**MET3 – Sulfate adenylyltransferase in Paracoccidioides brasiliensis**

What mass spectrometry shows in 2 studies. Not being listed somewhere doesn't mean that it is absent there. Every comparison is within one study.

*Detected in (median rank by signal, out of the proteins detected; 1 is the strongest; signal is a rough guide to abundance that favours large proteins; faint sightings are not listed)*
• yeast cells: no. 280 of 1200 (1 study)
• cultured cells: no. 640 of 1800 (1 study)

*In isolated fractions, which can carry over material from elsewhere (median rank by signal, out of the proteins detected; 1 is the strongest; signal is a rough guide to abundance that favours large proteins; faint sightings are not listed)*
• cultured cells, extracellular vesicles: no. 200 of 660 (1 study)